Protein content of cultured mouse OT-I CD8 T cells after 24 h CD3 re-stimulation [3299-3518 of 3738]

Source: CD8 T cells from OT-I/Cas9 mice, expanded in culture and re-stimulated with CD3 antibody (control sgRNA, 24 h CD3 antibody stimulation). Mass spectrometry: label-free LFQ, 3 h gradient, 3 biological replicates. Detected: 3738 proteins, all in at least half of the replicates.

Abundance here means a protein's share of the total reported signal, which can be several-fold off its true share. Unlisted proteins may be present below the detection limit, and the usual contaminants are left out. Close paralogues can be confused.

rank,gene name,description,amount (ppm),found in
3299,Q80WR5,UPF0688 protein C1orf174 homolog,7.3,3/3
3300,Crebbp,Histone lysine acetyltransferase CREBBP,7.3,3/3
3301,Tnfaip8,Tumor necrosis factor alpha-induced protein 8,7.2,2/3
3302,Pou2f1/Pou2f3,"POU domain, class 2, transcription factor 1",7.2,3/3
3303,Tab1,TGF-beta-activated kinase 1 and MAP3K7-binding protein 1,7.2,2/3
3304,Ncor2,Nuclear receptor corepressor 2,7.2,3/3
3305,Surf1,Surfeit locus protein 1,7.2,3/3
3306,Zfp36l1,mRNA decay activator protein ZFP36L1,7.2,3/3
3307,Racgap1,Rac GTPase-activating protein 1,7.2,2/3
3308,Ripk2,Receptor-interacting serine/threonine-protein kinase 2,7.2,3/3
3309,Znf598,E3 ubiquitin-protein ligase ZNF598,7.2,3/3
3310,Mcm3ap,Germinal-center associated nuclear protein,7.2,3/3
3311,Scamp2,Secretory carrier-associated membrane protein 2,7.2,2/3
3312,Ppfia2,Liprin-alpha-2,7.1,3/3
3313,Lsm2,U6 snRNA-associated Sm-like protein LSm2,7.1,2/3
3314,Them6,Protein THEM6,7.1,2/3
3315,Kctd10,BTB/POZ domain-containing adapter for CUL3-mediated RhoA degradation protein 3,7.1,3/3
3316,Kif2c,Kinesin-like protein KIF2C,7.1,3/3
3317,Chp1,Calcineurin B homologous protein 1,7.1,2/3
3318,Haus5,HAUS augmin-like complex subunit 5,7.1,3/3
3319,Cdyl,Chromodomain Y-like protein,7.1,3/3
3320,Hmgcl,"Hydroxymethylglutaryl-CoA lyase, mitochondrial",7.1,2/3
3321,Cenpc,Centromere protein C,7,3/3
3322,Usf1,Upstream stimulatory factor 1,7,3/3
3323,Med20,Mediator of RNA polymerase II transcription subunit 20,7,3/3
3324,Taf1,Transcription initiation factor TFIID subunit 1,7,2/3
3325,Plcl2,Inactive phospholipase C-like protein 2,7,2/3
3326,Qtrt2,Queuine tRNA-ribosyltransferase accessory subunit 2,7,3/3
3327,Ttf2,Transcription termination factor 2,7,3/3
3328,Nln,"Neurolysin, mitochondrial",7,2/3
3329,Mlh1,DNA mismatch repair protein Mlh1,7,3/3
3330,Fut8,"Alpha-(1,6)-fucosyltransferase",6.9,3/3
3331,Psmg4,Proteasome assembly chaperone 4,6.9,2/3
3332,Rmdn3,Regulator of microtubule dynamics protein 3,6.9,2/3
3333,Klc2,Kinesin light chain 2,6.9,3/3
3334,Dmap1,DNA methyltransferase 1-associated protein 1,6.9,2/3
3335,Commd8,COMM domain-containing protein 8,6.9,3/3
3336,Galnt7,N-acetylgalactosaminyltransferase 7,6.9,3/3
3337,Cpped1,Serine/threonine-protein phosphatase CPPED1,6.9,3/3
3338,Mtss1,Protein MTSS 1,6.8,3/3
3339,Uqcr10,Cytochrome b-c1 complex subunit 9,6.8,3/3
3340,Cdca2,Cell division cycle-associated protein 2,6.8,2/3
3341,Ppm1a,Protein phosphatase 1A,6.8,3/3
3342,Mrps33,Small ribosomal subunit protein mS33,6.8,3/3
3343,Pi4ka,Phosphatidylinositol 4-kinase alpha,6.8,3/3
3344,Taf6,Transcription initiation factor TFIID subunit 6,6.8,3/3
3345,Svil,Supervillin,6.8,3/3
3346,Ythdf1,YTH domain-containing family protein 1,6.8,2/3
3347,Smarca2,SWI/SNF-related matrix-associated actin-dependent regulator of chromatin subfamily A member 2,6.8,3/3
3348,Nfx1,Transcriptional repressor NF-X1,6.7,3/3
3349,Acot8,Acyl-coenzyme A thioesterase 8,6.7,2/3
3350,Armc1,Armadillo repeat-containing protein 1,6.7,3/3
3351,Phf8,Histone lysine demethylase PHF8,6.7,2/3
3352,Plcb2,"1-phosphatidylinositol 4,5-bisphosphate phosphodiesterase beta-2",6.7,3/3
3353,Rchy1,RING finger and CHY zinc finger domain-containing protein 1,6.7,2/3
3354,Clcc1,Chloride channel CLIC-like protein 1,6.7,3/3
3355,Vac14,Protein VAC14 homolog,6.7,2/3
3356,Stambpl1,AMSH-like protease,6.7,3/3
3357,Elmo2,Engulfment and cell motility protein 2,6.7,3/3
3358,Slc44a2,Choline transporter-like protein 2,6.7,2/3
3359,Ppp3r1,Calcineurin subunit B type 1,6.7,2/3
3360,Tdg,G/T mismatch-specific thymine DNA glycosylase,6.6,2/3
3361,Comt,Catechol O-methyltransferase,6.6,3/3
3362,Kmt2a,Histone-lysine N-methyltransferase 2A,6.6,3/3
3363,Selenoo,"Protein adenylyltransferase SelO, mitochondrial",6.6,2/3
3364,Crlf2,Cytokine receptor-like factor 2,6.5,3/3
3365,Htt,Huntingtin,6.5,2/3
3366,Arhgap15,Rho GTPase-activating protein 15,6.5,2/3
3367,Fra10ac1,Protein FRA10AC1 homolog,6.5,3/3
3368,Nxt1/Nxt2,NTF2-related export protein 1,6.5,3/3
3369,Ciao1,Probable cytosolic iron-sulfur protein assembly protein CIAO1,6.5,2/3
3370,Yars2,"Tyrosine--tRNA ligase, mitochondrial",6.5,2/3
3371,Tbc1d5,TBC1 domain family member 5,6.5,3/3
3372,Atxn3,Ataxin-3,6.5,3/3
3373,Mrpl55,Large ribosomal subunit protein mL55,6.5,3/3
3374,Nbn,Nibrin,6.4,2/3
3375,Mrpl4,Large ribosomal subunit protein uL4m,6.4,3/3
3376,Fpgs,"Folylpolyglutamate synthase, mitochondrial",6.4,3/3
3377,Ankzf1,tRNA endonuclease ANKZF1,6.4,3/3
3378,Gle1,mRNA export factor GLE1,6.4,3/3
3379,Rlim,E3 ubiquitin-protein ligase RLIM,6.4,3/3
3380,Ube2q1,Ubiquitin-conjugating enzyme E2 Q1,6.3,3/3
3381,Rsbn1,Lysine-specific demethylase 9,6.3,3/3
3382,Txlng,Gamma-taxilin,6.3,3/3
3383,Hspa2,Heat shock-related 70 kDa protein 2,6.3,3/3
3384,Med25,Mediator of RNA polymerase II transcription subunit 25,6.3,3/3
3385,Gins1,DNA replication complex GINS protein PSF1,6.3,3/3
3386,Mgat1,"Alpha-1,3-mannosyl-glycoprotein 2-beta-N-acetylglucosaminyltransferase",6.3,2/3
3387,Med12,Mediator of RNA polymerase II transcription subunit 12,6.3,2/3
3388,Comtd1,Catechol O-methyltransferase domain-containing protein 1,6.3,3/3
3389,Pbdc1,Protein PBDC1,6.3,3/3
3390,Usp3,Ubiquitin carboxyl-terminal hydrolase 3,6.3,2/3
3391,Atl2,Atlastin-2,6.2,2/3
3392,Prpf18,Pre-mRNA-splicing factor 18,6.2,2/3
3393,Ppt1,Palmitoyl-protein thioesterase 1,6.2,3/3
3394,Vma12,Vacuolar ATPase assembly protein VMA12,6.2,2/3
3395,Man2a1,Alpha-mannosidase 2,6.2,3/3
3396,Hsd17b7,3-keto-steroid reductase/17-beta-hydroxysteroid dehydrogenase 7,6.2,2/3
3397,Rbm45,RNA-binding protein 45,6.2,2/3
3398,Mrpl50,Large ribosomal subunit protein mL50,6.1,2/3
3399,Gucy2d,Guanylate cyclase D,6.1,2/3
3400,Ubl7,Ubiquitin-like protein 7,6.1,3/3
3401,Ncoa3,Nuclear receptor coactivator 3,6.1,2/3
3402,Zeb2,Zinc finger E-box-binding homeobox 2,6.1,3/3
3403,Ei24,Etoposide-induced protein 2.4,6.1,3/3
3404,Itk,Tyrosine-protein kinase ITK/TSK,6,2/3
3405,Akap8l,A-kinase anchor protein 8-like,6,3/3
3406,Nudt16,U8 snoRNA-decapping enzyme,6,3/3
3407,Chchd5,Coiled-coil-helix-coiled-coil-helix domain-containing protein 5,6,2/3
3408,Dcaf5,DDB1- and CUL4-associated factor 5,6,3/3
3409,Ntpcr,Cancer-related nucleoside-triphosphatase homolog,6,3/3
3410,Stn1,CST complex subunit STN1,6,2/3
3411,Fyttd1,UAP56-interacting factor,6,3/3
3412,Rnf31,E3 ubiquitin-protein ligase RNF31,6,3/3
3413,Spc25,Kinetochore protein Spc25,5.9,2/3
3414,Mkln1,Muskelin,5.9,3/3
3415,Irak4,Interleukin-1 receptor-associated kinase 4,5.9,3/3
3416,Cox20,"Cytochrome c oxidase assembly protein COX20, mitochondrial",5.9,3/3
3417,Tmco1,Calcium load-activated calcium channel,5.9,3/3
3418,Ncaph2,Condensin-2 complex subunit H2,5.8,3/3
3419,Babam2,BRISC and BRCA1-A complex member 2,5.8,2/3
3420,Agap2,"Arf-GAP with GTPase, ANK repeat and PH domain-containing protein 2",5.8,2/3
3421,Pdxdc1,Pyridoxal-dependent decarboxylase domain-containing protein 1,5.8,3/3
3422,Abhd16a,Phosphatidylserine lipase ABHD16A,5.8,3/3
3423,Fbxw11,F-box/WD repeat-containing protein 11,5.8,2/3
3424,Map6,Microtubule-associated protein 6,5.8,2/3
3425,Dgkz,Diacylglycerol kinase zeta,5.8,3/3
3426,Kdm5a,Lysine-specific demethylase 5A,5.8,3/3
3427,Tom1,Target of Myb1 membrane trafficking protein,5.8,3/3
3428,Nabp1,SOSS complex subunit B2,5.8,2/3
3429,Snx27,Sorting nexin-27,5.7,3/3
3430,Riok2,Serine/threonine-protein kinase RIO2,5.7,2/3
3431,Vps11,Vacuolar protein sorting-associated protein 11 homolog,5.7,3/3
3432,Amdhd2,N-acetylglucosamine-6-phosphate deacetylase,5.7,3/3
3433,Nedd4l,E3 ubiquitin-protein ligase NEDD4-like,5.7,3/3
3434,Golga7,Golgin subfamily A member 7,5.7,3/3
3435,Setx,Probable helicase senataxin,5.7,3/3
3436,Tspan31,Tetraspanin-31,5.7,3/3
3437,Glul,Glutamine synthetase,5.6,2/3
3438,Nfrkb,Nuclear factor related to kappa-B-binding protein,5.6,3/3
3439,Chmp6,Charged multivesicular body protein 6,5.6,2/3
3440,Dph2,2-(3-amino-3-carboxypropyl)histidine synthase subunit 2,5.6,3/3
3441,Ttc5,Tetratricopeptide repeat protein 5,5.6,3/3
3442,Klrd1,Natural killer cells antigen CD94,5.6,3/3
3443,Brap,BRCA1-associated protein,5.6,3/3
3444,Ubash3a,Ubiquitin-associated and SH3 domain-containing protein A,5.6,2/3
3445,Golph3l,Golgi phosphoprotein 3-like,5.6,2/3
3446,Klf16,Krueppel-like factor 16,5.6,2/3
3447,Ccdc88c,Protein Daple,5.6,2/3
3448,Eml3,Echinoderm microtubule-associated protein-like 3,5.5,2/3
3449,Nol11,Nucleolar protein 11,5.5,2/3
3450,Mmab,Corrinoid adenosyltransferase MMAB,5.5,2/3
3451,Gipc1,PDZ domain-containing protein GIPC1,5.5,2/3
3452,Nup160,Nuclear pore complex protein Nup160,5.5,2/3
3453,Atf7ip,Activating transcription factor 7-interacting protein 1,5.5,2/3
3454,Srbd1,S1 RNA-binding domain-containing protein 1,5.5,3/3
3455,Ndufv3,"NADH dehydrogenase [ubiquinone] flavoprotein 3, mitochondrial",5.5,2/3
3456,Ppm1h,Protein phosphatase 1H,5.5,3/3
3457,Higd1a,"HIG1 domain family member 1A, mitochondrial",5.5,2/3
3458,Sbf1,Myotubularin-related protein 5,5.5,2/3
3459,Gprin3,G protein-regulated inducer of neurite outgrowth 3,5.4,2/3
3460,Ppp2r5a,Serine/threonine-protein phosphatase 2A 56 kDa regulatory subunit alpha isoform,5.4,2/3
3461,Tut7,Terminal uridylyltransferase 7,5.4,2/3
3462,Ahcyl1,S-adenosylhomocysteine hydrolase-like protein 1,5.4,3/3
3463,Prmt3,Protein arginine N-methyltransferase 3,5.4,3/3
3464,Prag1,Inactive tyrosine-protein kinase PRAG1,5.4,2/3
3465,Sharpin,Sharpin,5.4,2/3
3466,Sp4,Transcription factor Sp4,5.4,3/3
3467,Cenpe,Centromere-associated protein E,5.4,2/3
3468,Q9CRW3,UPF0538 protein C2orf76 homolog,5.4,3/3
3469,Noa1,Nitric oxide-associated protein 1,5.3,3/3
3470,Supv3l1,"ATP-dependent RNA helicase SUPV3L1, mitochondrial",5.3,2/3
3471,Ccnh,Cyclin-H,5.3,3/3
3472,Tubgcp2,Gamma-tubulin complex component 2,5.3,3/3
3473,Map3k2,Mitogen-activated protein kinase kinase kinase 2,5.3,3/3
3474,Nipsnap1,Protein NipSnap homolog 1,5.3,2/3
3475,Gid8,Glucose-induced degradation protein 8 homolog,5.3,2/3
3476,Dus2,tRNA-dihydrouridine(20) synthase [NAD(P)+]-like,5.3,3/3
3477,Tollip,Toll-interacting protein,5.3,3/3
3478,Pbk,Lymphokine-activated killer T-cell-originated protein kinase,5.3,2/3
3479,Numb,Protein numb homolog,5.2,3/3
3480,Mob4,MOB-like protein phocein,5.2,2/3
3481,Ap3m1,AP-3 complex subunit mu-1,5.2,2/3
3482,Ints6,Integrator complex subunit 6,5.2,2/3
3483,Il12rb2,Interleukin-12 receptor subunit beta-2,5.2,3/3
3484,Exoc7,Exocyst complex component 7,5.2,2/3
3485,Slc12a2,Solute carrier family 12 member 2,5.2,2/3
3486,Kif20b,Kinesin-like protein KIF20B,5.2,2/3
3487,Maea,E3 ubiquitin-protein transferase MAEA,5.2,2/3
3488,Fas,Tumor necrosis factor receptor superfamily member 6,5.2,3/3
3489,Nras,GTPase NRas,5.1,2/3
3490,Sdhaf2,"Succinate dehydrogenase assembly factor 2, mitochondrial",5.1,3/3
3491,Xpa,DNA repair protein complementing XP-A cells homolog,5.1,2/3
3492,Elp3,Elongator complex protein 3,5.1,2/3
3493,Rbis,Ribosomal biogenesis factor,5.1,2/3
3494,Kin,DNA/RNA-binding protein KIN17,5.1,3/3
3495,Cryz,Quinone oxidoreductase,5.1,3/3
3496,Ttc4,Tetratricopeptide repeat protein 4,5.1,3/3
3497,Wdr89,WD repeat-containing protein 89,5,2/3
3498,Pip4k2c,Phosphatidylinositol 5-phosphate 4-kinase type-2 gamma,5,3/3
3499,Dph6,Diphthine--ammonia ligase,5,3/3
3500,Gmpr2,GMP reductase 2,5,2/3
3501,Ovca2,Esterase OVCA2,5,2/3
3502,Shc1,SHC-transforming protein 1,5,2/3
3503,Ptcd3,Small ribosomal subunit protein mS39,5,3/3
3504,Stag1,Cohesin subunit SA-1,5,2/3
3505,Top3b,DNA topoisomerase 3-beta-1,5,3/3
3506,Rabgap1l,Rab GTPase-activating protein 1-like,4.9,2/3
3507,Kif3a,Kinesin-like protein KIF3A,4.9,2/3
3508,Pdrg1,p53 and DNA damage-regulated protein 1,4.9,2/3
3509,Yju2,Splicing factor YJU2,4.9,3/3
3510,Apobec3,DNA dC->dU-editing enzyme APOBEC-3,4.9,2/3
3511,Dip2b,Disco-interacting protein 2 homolog B,4.9,3/3
3512,Eurl,Protein EURL homolog,4.9,3/3
3513,Vps52,Vacuolar protein sorting-associated protein 52 homolog,4.9,2/3
3514,Acap2,"Arf-GAP with coiled-coil, ANK repeat and PH domain-containing protein 2",4.9,2/3
3515,Znf281,Zinc finger protein 281,4.9,2/3
3516,Chchd1,Small ribosomal subunit protein mS37,4.9,2/3
3517,Ppp4c,Serine/threonine-protein phosphatase 4 catalytic subunit,4.9,2/3
3518,Urod,Uroporphyrinogen decarboxylase,4.9,2/3